## VPS52 Vacuolar protein sorting-associated protein 52 homolog, Homo sapiens [Q8N1B4] (entries 1 to 266 of 532)

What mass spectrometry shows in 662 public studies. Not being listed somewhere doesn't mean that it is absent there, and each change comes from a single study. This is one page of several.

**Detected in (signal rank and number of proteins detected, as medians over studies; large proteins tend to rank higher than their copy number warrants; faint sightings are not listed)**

- carotid atherosclerotic plaque  no. 650 of 4400 (1 study)
- monocytes (Homo sapiens with Zika virus)  no. 590 of 2800 (1 study)
- white matter  no. 990 of 6900 (1 study)
- microglia  no. 1500 of 7200 (1 study)
- lung tumor  no. 1500 of 6600 (3 studies, 510 to 4100)
- OCI-AML3 cells  no. 1300 of 5100 (2 studies, 880 to 1700)
- hematopoietic stem cells  no. 1100 of 3500 (1 study)
- prefrontal cortex  no. 1700 of 8500 (1 study)
- A549-ACE2 cells (Homo sapiens with Severe acute respiratory syndrome-related coronavirus)  no. 1400 of 5700 (1 study)
- perirhinal cortex  no. 1400 of 4900 (1 study)
- blood neutrophils  no. 1300 of 4500 (3 studies, 950 to 1500)
- kidney cortex  no. 1600 of 6200 (1 study)
- Purkinje cells  no. 1200 of 3400 (1 study)
- RS4;11 cells  no. 1600 of 5800 (1 study)
- adipose tissue mast cells  no. 1100 of 3000 (1 study)
- frontal cortex  no. 1200 of 3700 (3 studies, 720 to 1900)
- SET-2 cells  no. 1600 of 5900 (1 study)
- iPSC-derived cortical neurons  no. 1500 of 5500 (2 studies, 1500 to 1600)
- entorhinal cortex  no. 1400 of 4800 (1 study)
- ovary  no. 990 of 2300 (1 study)
- ML-2 cells  no. 1600 of 5800 (1 study)
- myoblasts  no. 1200 of 3400 (1 study)
- foreskin fibroblasts  no. 1800 of 7200 (1 study)
- UT-7 cells  no. 1600 of 5900 (1 study)
- KG-1 cells  no. 1700 of 6000 (1 study)
- chronic lymphocytic leukemia cells  no. 1200 of 3000 (1 study)
- NB4 cells  no. 1700 of 6000 (1 study)
- BJ-5ta cells  no. 1700 of 6400 (1 study)
- lung  no. 1900 of 7300 (4 studies, 1300 to 2900)
- PL-21 cells  no. 1700 of 5700 (1 study)
- skin mast cells  no. 1200 of 2900 (1 study)
- premotor cortex  no. 1300 of 3700 (1 study)
- A2780 cells  no. 1900 of 7600 (2 studies, 1700 to 2100)
- EOL-1 cells  no. 1700 of 5900 (1 study)
- Mono-Mac-6 cells  no. 1700 of 6000 (1 study)
- OCI-AML5 cells  no. 1700 of 5900 (1 study)
- OCI-AML2 cells  no. 1700 of 6100 (1 study)
- myoblasts (Homo sapiens with Zika virus)  no. 1300 of 3300 (1 study)
- MM6 cells  no. 1700 of 5900 (1 study)
- thoracic aorta  no. 1900 of 6800 (1 study)
- COR-L24 cells  no. 2100 of 8500 (1 study)
- monocyte-derived macrophages  no. 1700 of 5700 (5 studies, 630 to 2700)
- CA1 region of hippocampus  no. 1700 of 5300 (1 study)
- ME-1 cells  no. 1800 of 5800 (1 study)
- temporal cortex  no. 1600 of 4800 (2 studies, 1500 to 1800)
- pericytes (Homo sapiens with Human immunodeficiency virus 1 with Severe acute respiratory syndrome coronavirus 2)  no. 1900 of 6500 (1 study)
- OMM2.5 cells  no. 1400 of 3400 (1 study)
- iPSC-derived neurons  no. 2000 of 6900 (3 studies, 1600 to 3000)
- podocytes  no. 1300 of 2900 (1 study)
- SD-1 cells  no. 1900 of 5700 (1 study)
- medulloblastoma tumor  no. 2200 of 8300 (1 study)
- umbilical vein endothelial cells  no. 1900 of 5900 (3 studies, 1700 to 3300)
- liver spheroids  no. 1900 of 5900 (1 study)
- brain organoids (Homo sapiens with Oropouche virus)  no. 1800 of 5200 (1 study)
- SIG-M5 cells  no. 1900 of 5800 (1 study)
- HEL92.1.7 cells  no. 1900 of 5800 (1 study)
- brain  no. 1700 of 4900 (4 studies, 1200 to 2300)
- imBMEP-A cells  no. 1500 of 3500 (1 study)
- TT cells  no. 2300 of 8100 (1 study)
- RPE-1 cells  no. 1800 of 4600 (1 study)
- monocytes  no. 1500 of 3400 (2 studies, 550 to 2500)
- cortical organoids  no. 1800 of 4900 (4 studies, 1400 to 2400)
- SK-BR-3 cells  no. 2000 of 5600 (1 study)
- VCaP cells  no. 2100 of 6300 (2 studies, 2000 to 2200)
- PLB-985 cells  no. 2100 of 5900 (1 study)
- fibroblasts (Homo sapiens with Murine respirovirus)  no. 2300 of 7300 (1 study)
- KCNR cells  no. 2500 of 8700 (1 study)
- KG-1a cells  no. 2100 of 6000 (1 study)
- SK-HEP-1 cells  no. 1600 of 3600 (1 study)
- exocrine pancreas  no. 2100 of 5800 (2 studies, 1500 to 2600)
- OCI-Ly1 cells  no. 2400 of 7900 (1 study)
- LS1034 cells  no. 2400 of 7900 (1 study)
- pericytes  no. 2200 of 6500 (1 study)
- Huh7 xenograft tumor (Homo sapiens with Mus musculus)  no. 1800 of 4400 (1 study)
- pancreatic tumor  no. 2400 of 7600 (3 studies, 1300 to 3100)
- olfactory bulb  no. 1600 of 3300 (1 study)
- kidney tubules  no. 2000 of 5000 (1 study)
- hCMEC/D3 cells  no. 2100 of 5500 (2 studies, 1600 to 2600)
- HFF-1 cells  no. 1900 of 4700 (4 studies, 1100 to 3300)
- SKM-1 cells  no. 2200 of 6000 (1 study)
- JeKo-1 cells  no. 2100 of 5500 (1 study)
- LS180 cells  no. 2900 of 11000 (1 study)
- SW1463 cells  no. 2600 of 8600 (1 study)
- DAOY cells  no. 2400 of 7000 (1 study)
- iPSC-derived macrophages  no. 2400 of 7200 (2 studies, 1700 to 3100)
- organotypic epidermis  no. 2300 of 6700 (1 study)
- AGS cells  no. 2300 of 6500 (2 studies, 1400 to 3200)
- bone marrow mesenchymal stromal cells  no. 2200 of 5800 (1 study)
- LNCaP AI cells  no. 2300 of 6700 (1 study)
- cerebellum  no. 1700 of 3700 (3 studies, 1500 to 2100)
- skin  no. 1900 of 4500 (2 studies, 1900 to 2000)
- pluripotent stem cell-derived neurons  no. 1800 of 4100 (1 study)
- skin organoid epidermis  no. 2400 of 7100 (1 study)
- liver sinusoidal endothelial cells  no. 2400 of 6800 (1 study)
- fibroblastic foci  no. 1500 of 2700 (1 study)
- SaOS-2 cells  no. 2100 of 5400 (2 studies, 2000 to 2300)
- gastric cancer cell lines  no. 2500 of 7500 (1 study)
- glioblastoma cells  no. 2500 of 7200 (3 studies, 1400 to 3900)
- prostate cancer organoids  no. 2500 of 7100 (1 study)
- A549 cells (Homo sapiens with Influenza A virus)  no. 2700 of 8600 (3 studies, 2200 to 3500)
- substantia nigra  no. 2100 of 5000 (2 studies)
- dentate gyrus  no. 2100 of 4900 (1 study)
- MEL202 R625G-DEG cells  no. 2700 of 7900 (1 study)
- 1BR3-hTERT cells  no. 2600 of 7400 (1 study)
- frontal lobe  no. 1600 of 3000 (1 study)
- cerebral cortex  no. 2200 of 5500 (5 studies, 1200 to 2400)
- Mast97 cells  no. 2800 of 8700 (1 study)
- synovial fibroblasts  no. 2300 of 6000 (1 study)
- HFFF-TERT fibroblasts (Homo sapiens with Human betaherpesvirus 5)  no. 2700 of 7800 (1 study)
- BT-20 cells  no. 2800 of 8100 (1 study)
- U937 cells  no. 2400 of 6100 (4 studies, 1600 to 3300)
- AsPC-1 cells  no. 2500 of 6700 (1 study)
- osteoblasts  no. 2600 of 7100 (1 study)
- esophagus  no. 2400 of 5800 (3 studies, 1700 to 2900)
- skeletal muscle fibers  no. 1600 of 2800 (2 studies, 1600 to 1700)
- valve interstitial cells  no. 2700 of 7600 (1 study)
- hippocampus  no. 2000 of 4200 (3 studies, 1700 to 2600)
- melanoma  no. 2700 of 7300 (3 studies, 1800 to 2700)
- H1299 cells  no. 2700 of 7300 (3 studies, 2600 to 3200)
- MAST109 cells  no. 2900 of 8700 (1 study)
- HaCaT cells (Homo sapiens with Human alphaherpesvirus 1)  no. 2600 of 6600 (1 study)
- kidney tubular epithelial cells  no. 3000 of 9200 (1 study)
- kidney tubulointerstitium  no. 2600 of 6800 (1 study)
- induced neurons  no. 2800 of 7600 (3 studies, 2000 to 3100)
- 1321N1 cells  no. 3300 of 11000 (1 study)
- SK-MEL-28 cells  no. 3300 of 11000 (1 study)
- Ewing sarcoma xenograft tumors (Homo sapiens with Mus musculus)  no. 2400 of 5600 (1 study)
- NCI-H1568 cells  no. 2700 of 7200 (1 study)
- BT-474 cells  no. 2500 of 5800 (4 studies, 2000 to 2900)
- intestine  no. 1600 of 2600 (1 study)
- HFF-1 cells (Homo sapiens with Human betaherpesvirus 5)  no. 2300 of 5100 (1 study)
- platelets  no. 1900 of 3500 (4 studies, 550 to 2100)
- T47D cells  no. 2500 of 5700 (4 studies, 2100 to 3400)
- CHME3 cells  no. 2000 of 3800 (1 study)
- OE33 cells  no. 2400 of 5500 (1 study)
- osteosarcoma cells  no. 2800 of 7100 (1 study)
- adrenal gland  no. 2800 of 6900 (2 studies, 1800 to 3700)
- naive T cells  no. 2400 of 5400 (1 study)
- skeletal muscle  no. 2400 of 5100 (1 study)
- NCI-H1975 cells  no. 1800 of 3000 (1 study)
- medulloblastoma  no. 2900 of 7700 (2 studies, 2200 to 3700)
- prostate cancer cells  no. 3300 of 9600 (1 study)
- IMR-90 cells  no. 2900 of 7500 (1 study)
- hepatic stellate cells  no. 2700 of 6400 (1 study)
- pancreatic islets  no. 2600 of 5800 (2 studies, 2500 to 2600)
- HaCaT cells  no. 2900 of 7500 (4 studies, 2700 to 3200)
- LGG275 astrocytoma cells  no. 2500 of 5300 (1 study)
- TIG-3 cells  no. 2800 of 6700 (1 study)
- AC16 cells  no. 2700 of 6500 (2 studies, 1800 to 3600)
- KM12 cells  no. 2800 of 6700 (1 study)
- MFM223 and MDA-MB-231 cells  no. 2800 of 6900 (1 study)
- 22Rv1 cells  no. 2600 of 6000 (5 studies, 870 to 3000)
- pericytes (Homo sapiens with Severe acute respiratory syndrome coronavirus 2)  no. 2700 of 6500 (1 study)
- retinal pigment epithelium  no. 2900 of 7100 (1 study)
- NB1 cells  no. 3100 of 8300 (2 studies, 2700 to 3600)
- BT-549 cells  no. 2800 of 7000 (3 studies, 2400 to 4400)
- UPMD2 cells  no. 1900 of 3200 (1 study)
- liver  no. 2400 of 5000 (10 studies, middle half 2200 to 2600)
- MDA-MB-468 cells  no. 2800 of 6700 (3 studies, 2700 to 3300)
- skin fibroblasts  no. 2200 of 4300 (4 studies, 1600 to 2800)
- lentoid bodies  no. 3200 of 8700 (1 study)
- SH-SY5Y cells  no. 3100 of 8000 (10 studies, middle half 2500 to 3300)
- MOLM-13 cells  no. 2600 of 5800 (3 studies, 2000 to 3700)
- cervical squamous cell carcinoma cells  no. 2700 of 6300 (1 study)
- bone marrow stromal stem cells  no. 2100 of 3700 (1 study)
- 293T cells  no. 3000 of 7600 (1 study)
- RKO cells  no. 2900 of 7100 (4 studies, 2100 to 3600)
- MNT-1 cells  no. 2600 of 5800 (2 studies, 1500 to 3800)
- HCT-15 cells  no. 2500 of 5400 (1 study)
- 293T cells (Homo sapiens with Severe acute respiratory syndrome coronavirus 2)  no. 3000 of 7600 (1 study)
- jejunal enteroids  no. 2900 of 6700 (1 study)
- limbal epithelial stem cells  no. 2200 of 4100 (1 study)
- cultured cancer cells  no. 3200 of 8300 (1 study)
- A673 cells  no. 2700 of 5900 (2 studies, 2300 to 3100)
- memory T cells  no. 2600 of 5500 (1 study)
- U1 cells (Homo sapiens with Human immunodeficiency virus 1)  no. 2800 of 6400 (1 study)
- Panc-1 cells  no. 2900 of 6600 (5 studies, 1700 to 4600)
- Huh1 cells  no. 2700 of 5900 (2 studies, 2100 to 3300)
- A549-hACE2 cells (Homo sapiens with Severe acute respiratory syndrome coronavirus 2)  no. 2900 of 6700 (1 study)
- placenta barrier model  no. 3000 of 7000 (1 study)
- PC-3 cells  no. 2900 of 6600 (8 studies, middle half 2300 to 3300)
- A549-ACE2 cells (Homo sapiens with Severe acute respiratory syndrome coronavirus 2)  no. 2700 of 5700 (3 studies, 1500 to 4300)
- breast tumor  no. 2400 of 4700 (4 studies, 2200 to 2800)
- A549-hACE2 cells  no. 2900 of 6700 (1 study)
- granulosa cells  no. 2400 of 4600 (2 studies, 1100 to 3600)
- SNU-387 cells  no. 2800 of 6300 (2 studies, 2000 to 3600)
- colon goblet cells  no. 2900 of 6800 (1 study)
- bone marrow mesenchymal stem cells  no. 2600 of 5500 (2 studies, 2400 to 2900)
- mesenchymal stem cells  no. 3000 of 6900 (2 studies, 2500 to 3400)
- SKOV3-IP1 cells  no. 2800 of 6300 (1 study)
- MRC-5 cells  no. 2800 of 5900 (1 study)
- WaGa cells (Homo sapiens with Merkel cell polyomavirus)  no. 2300 of 4200 (1 study)
- DLD-1 cells  no. 2900 of 6600 (5 studies, 2000 to 3800)
- THP-1 cells (Homo sapiens with Semliki Forest virus)  no. 2500 of 4900 (1 study)
- jejunal mucosa  no. 2900 of 6400 (1 study)
- T24 cells  no. 3200 of 7700 (2 studies, 2600 to 3700)
- TEX cells  no. 3000 of 6800 (1 study)
- germinal vesicle oocytes  no. 2800 of 6000 (1 study)
- Flp-In T-REx 293 cells  no. 3300 of 8300 (1 study)
- fibroblasts  no. 3100 of 7300 (3 studies, 2300 to 5000)
- SW480 and SW620 cells  no. 2200 of 3700 (1 study)
- Huh7 cells (Homo sapiens with MERS coronavirus)  no. 3000 of 6900 (1 study)
- Flp-In 293 cells  no. 3200 of 7700 (1 study)
- A375 cells  no. 3000 of 6800 (7 studies, 2000 to 4700)
- A549-ACE2 cells  no. 2700 of 5700 (3 studies, 1600 to 4300)
- UPMM2 cells  no. 2000 of 3000 (1 study)
- iPSC-derived midbrain dopaminergic neurons  no. 3000 of 6800 (2 studies, 2000 to 4000)
- MD55A3 cells  no. 3200 of 7700 (1 study)
- MRC-5 cells (Homo sapiens with Simian adenovirus Y25 with Severe acute respiratory syndrome coronavirus 2)  no. 2800 of 5900 (1 study)
- ARPE-19 cells  no. 3000 of 6600 (2 studies, 2500 to 3400)
- Calu-3 cells (Homo sapiens with Severe acute respiratory syndrome coronavirus 2)  no. 3100 of 7400 (4 studies, 2700 to 3300)
- Huh7 cells (Homo sapiens with Severe acute respiratory syndrome coronavirus 2)  no. 3200 of 7600 (1 study)
- colon  no. 2400 of 4400 (3 studies, 1400 to 3300)
- HL-60 cells  no. 2800 of 5700 (3 studies, 1900 to 2900)
- kidney  no. 2500 of 4500 (3 studies, 2100 to 2700)
- H441 cells  no. 3200 of 7700 (2 studies, 3200 to 3300)
- pancreatic neuroendocrine neoplasm  no. 3100 of 7000 (1 study)
- pancreas  no. 2900 of 6200 (3 studies, 1000 to 3300)
- temporal lobe  no. 2300 of 3800 (1 study)
- KBM-7 cells  no. 3200 of 7500 (1 study)
- exocrine pancreas parenchyma  no. 2800 of 5900 (1 study)
- glioma stem cells  no. 3400 of 8500 (2 studies, 2600 to 4200)
- iPSC-derived neural cells  no. 3400 of 8300 (1 study)
- SU.86.86 cells  no. 3300 of 7900 (1 study)
- GAMG cells  no. 3100 of 7000 (2 studies)
- Hs 578T cells  no. 2800 of 5500 (1 study)
- NCI-H660 cells  no. 3600 of 9500 (1 study)
- NCI-H2030 cells  no. 2800 of 5600 (2 studies)
- bronchial epithelial cells  no. 2500 of 4600 (2 studies, 2200 to 2800)
- vertebra bone marrow  no. 2800 of 5400 (1 study)
- K562 cells  no. 3000 of 6500 (18 studies, middle half 2600 to 3600)
- motor cortex  no. 2100 of 3000 (1 study)
- Caco-2 cells  no. 2900 of 6000 (4 studies, 2200 to 3700)
- SNU-423 cells  no. 3100 of 6600 (1 study)
- T-REx-293 cells  no. 3200 of 7100 (2 studies, 3000 to 3400)
- MCF10A cells  no. 3200 of 7200 (5 studies, 1700 to 4200)
- brain microvascular endothelial cells  no. 2700 of 4900 (5 studies, 2100 to 2800)
- jejunal enterocytes  no. 3000 of 6200 (1 study)
- blood platelets  no. 2300 of 3700 (2 studies, 2100 to 2500)
- patient-derived tumoroids  no. 3100 of 6600 (1 study)
- NCI-H292 cells  no. 3000 of 6000 (1 study)
- cerebral organoids  no. 3200 of 7200 (4 studies, 2600 to 3500)
- HT-1080 cells  no. 3600 of 8500 (2 studies, 2900 to 4200)
- U251 cells  no. 3100 of 6600 (2 studies, 2900 to 3400)
- bronchial epithelial cells (Homo sapiens with Severe acute respiratory syndrome coronavirus 2)  no. 2800 of 5400 (1 study)
- embryoid bodies  no. 3300 of 7200 (1 study)
- lymphoma cell lines  no. 3700 of 9100 (1 study)
- MM.1S cells  no. 2900 of 5600 (8 studies, middle half 2400 to 3300)
- giant cell tumor of bone cells  no. 3300 of 7000 (1 study)
- iPSC-derived microglia  no. 3200 of 6700 (2 studies, 2800 to 3600)
- skeletal muscle myotubes  no. 2200 of 3300 (1 study)
- A549 cells  no. 3300 of 7200 (19 studies, middle half 3100 to 3800)
- NALM-6 cells  no. 3500 of 8100 (1 study)
- MDA-MB-231 cells  no. 3100 of 6400 (13 studies, middle half 2600 to 3400)
- bone marrow plasma cells  no. 3000 of 5900 (1 study)
- AML cells  no. 3000 of 6000 (3 studies, 940 to 4300)
- 2-cell embryo  no. 3100 of 6100 (1 study)
- Hep3B2.1-7 cells  no. 3200 of 6600 (1 study)
- MCF-7 cells  no. 3300 of 6900 (15 studies, middle half 2800 to 3400)
- LS174T cells  no. 3100 of 6000 (1 study)
- MDA-MB-231-LM2 cells  no. 3000 of 5600 (1 study)
- low-grade serous ovarian cancer cells  no. 2300 of 3400 (1 study)
- KYSE-270 cells  no. 3600 of 8300 (1 study)
- Calu-3 cells  no. 3400 of 7400 (2 studies, 3300 to 3600)
- HT-29 cells  no. 3600 of 8300 (4 studies, 1100 to 4500)
- HPAC cells  no. 3100 of 6100 (1 study)